Acetate kinase (ackA), Proteus mirabilis

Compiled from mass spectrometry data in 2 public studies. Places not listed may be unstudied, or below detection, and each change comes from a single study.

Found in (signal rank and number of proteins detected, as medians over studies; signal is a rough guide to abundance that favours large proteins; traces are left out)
* cultured cells | #60 of 1700 (1 study)
* biofilm (Proteus mirabilis with Escherichia coli with Enterococcus faecalis) | #370 of 5700 (1 study)
* biofilm (Proteus mirabilis with Escherichia coli) | #440 of 5300 (1 study)
* biofilm (Proteus mirabilis with Enterococcus faecalis) | #440 of 5000 (1 study)